## YJL016W (Uncharacterized protein YJL016W), Saccharomyces cerevisiae

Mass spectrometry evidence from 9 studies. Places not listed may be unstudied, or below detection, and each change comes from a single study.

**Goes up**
Saccharomyces cerevisiae BY4741 cells; 2 h glycerol at 37°C vs glucose, wild type: 1.7x (n=4)

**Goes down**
Saccharomyces cerevisiae W303-derived yeast cells; pho81 deletion vs wild type, both under phosphate starvation: 1.8x (n=3)
Saccharomyces cerevisiae W303-derived yeast cells; atg13 deletion vs wild type, both under nitrogen starvation: 1.5x (n=3)
whole-cell homogenate of Saccharomyces cerevisiae (strain SSY122) cells grown in SCD medium; 2 ug/ml tunicamycin (3 h) vs untreated: quantified only in untreated (n=3)
whole cells of Saccharomyces cerevisiae strain BY4741; oleate vs glucose as carbon source: 3.2x (n=4)
haploid Saccharomyces cerevisiae cells grown in SCD medium; prior heat shock vs no heat shock, 1 h glucose starvation: 1.7x (n=4)

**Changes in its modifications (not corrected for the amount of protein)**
S23 phosphorylation (P47072): Saccharomyces cerevisiae wild-type cells grown in synthetic dextrose complete medium; nitrogen starvation vs exponential growth, wild type: 3.1x lower (n=6)
S23 phosphorylation (P47072): Saccharomyces cerevisiae BY4741 cells; starvation vs exponential growth: 21x higher (n=2)
S360 phosphorylation (P47072): Saccharomyces cerevisiae BY4741 cells; starvation vs exponential growth: 2.3x higher (n=2)
S514 phosphorylation (P47072): Saccharomyces cerevisiae cells grown in SD medium; heat shock vs exponential growth, both untreated: 2.5x higher (n=3)
S519 phosphorylation (P47072): Saccharomyces cerevisiae cells grown in synthetic dextrose complete medium; rapamycin for 1 h vs untreated, in npr1 deletion cells: 1.8x higher (n=3)
T25 phosphorylation (P47072): Saccharomyces cerevisiae wild-type cells grown in synthetic dextrose complete medium; nitrogen starvation vs exponential growth, wild type: 4.6x lower (n=6)